**APOA1BP – NAD(P)H-hydrate epimerase in Gallus gallus**

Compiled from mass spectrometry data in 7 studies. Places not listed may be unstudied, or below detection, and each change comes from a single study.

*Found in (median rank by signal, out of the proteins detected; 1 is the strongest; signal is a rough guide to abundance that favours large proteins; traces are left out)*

• midbrain [rank 830 of 5800 (1 study)]
• liver [rank 1000 of 5300 (1 study)]
• brain [rank 1300 of 6300 (1 study)]
• breast muscle [rank 690 of 1300 (1 study)]
• chondrogenic micromass culture [rank 1800 of 5900 (1 study)]
• bursa of Fabricius (Gallus gallus with Reticuloendotheliosis virus) [rank 3400 of 5600 (1 study)]
• DT40 cells [rank 3600 of 6100 (1 study)]

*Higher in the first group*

• chondrogenic micromass cultures from chicken embryonic limb bud chondroprogenitor cells; day 15 vs day 1 of chondrogenic culture: 3.6× (n=3)
• chondrogenic micromass cultures from chicken embryonic limb bud chondroprogenitor cells; day 6 vs day 1 of chondrogenic culture: 3.9× (n=3)